## Echs1 (Enoyl-CoA hydratase, short chain 1, isoform A), Drosophila melanogaster

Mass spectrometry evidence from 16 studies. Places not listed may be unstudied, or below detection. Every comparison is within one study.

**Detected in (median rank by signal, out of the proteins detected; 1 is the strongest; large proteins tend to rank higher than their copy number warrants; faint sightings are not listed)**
* prepupa — rank 120 of 6900 (1 study)
* embryo — rank 59 of 1600 (1 study)
* testis — rank 140 of 5700 (1 study)
* midgut — rank 90 of 1900 (2 studies, 64 to 120)
* head — rank 170 of 5100 (2 studies, 70 to 270)
* larva — rank 280 of 5100 (2 studies, 89 to 480)
* flight muscle — rank 230 of 2200 (1 study)
* whole body — rank 370 of 4300 (2 studies, 310 to 430)
* S2 cells — rank 260 of 1400 (1 study)
* S2 cells (Drosophila melanogaster with Cricket paralysis virus) — rank 260 of 1400 (1 study)

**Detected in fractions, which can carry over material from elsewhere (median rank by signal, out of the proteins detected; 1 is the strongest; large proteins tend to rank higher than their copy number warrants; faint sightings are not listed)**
* L2-4 cells, soluble nuclear extract — rank 87 of 3800 (1 study)
* L2-4 cells, chromatin — rank 120 of 3400 (1 study)
* L2-4 cells, membranes — rank 220 of 3900 (1 study)
* L2-4 cells, final pellet — rank 240 of 3300 (1 study)
* brain, mitochondria — rank 320 of 2000 (1 study)
* L2-4 cells, cytoplasm — rank 430 of 3300 (1 study)

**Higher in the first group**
* dissected guts of adult female Drosophila melanogaster; P. entomophila infection (16 h) vs uninfected: 1.8x (n=5)

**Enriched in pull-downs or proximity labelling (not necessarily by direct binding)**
* oligo-dT polyA+ RNA pull-downs from Drosophila S2 cells; formaldehyde crosslinked vs non-crosslinked: 5.7x (n=3)

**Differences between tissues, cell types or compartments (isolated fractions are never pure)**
* Drosophila melanogaster; jump muscle vs flight muscle: 2.5x lower (n=2)